== Gallus gallus GOLGA2 – Golgin subfamily A conserved domain-containing protein ==

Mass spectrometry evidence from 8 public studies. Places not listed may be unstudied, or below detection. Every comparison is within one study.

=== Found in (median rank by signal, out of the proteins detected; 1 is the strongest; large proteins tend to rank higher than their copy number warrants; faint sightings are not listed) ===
- embryonic fibroblasts | rank 800 of 2300 (1 study)
- bursa of Fabricius (Gallus gallus with Reticuloendotheliosis virus) | rank 1300 of 5600 (1 study)
- chondrogenic micromass culture | rank 1500 of 5900 (1 study)
- brain | rank 1700 of 6300 (1 study)
- midbrain | rank 2300 of 5800 (1 study)
- DT40 cells | rank 2300 of 4100 (1 study)
- liver | rank 2800 of 5300 (1 study)

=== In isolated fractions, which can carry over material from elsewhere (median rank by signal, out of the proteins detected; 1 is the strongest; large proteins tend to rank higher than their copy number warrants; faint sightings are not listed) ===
- DT40 cells, chromatin | rank 920 of 4200 (1 study)

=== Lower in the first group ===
- chondrogenic micromass cultures from chicken embryonic limb bud chondroprogenitor cells | day 6 vs day 1 of chondrogenic culture | 2.7x (n=3)

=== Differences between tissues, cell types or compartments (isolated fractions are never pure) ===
- Gallus gallus embryo cells | migrasomes (collagen) vs cell body | 2.7x lower (n=3)
- Gallus gallus embryo cells | migrasomes (trypsin) vs cell body | 3x lower (n=2)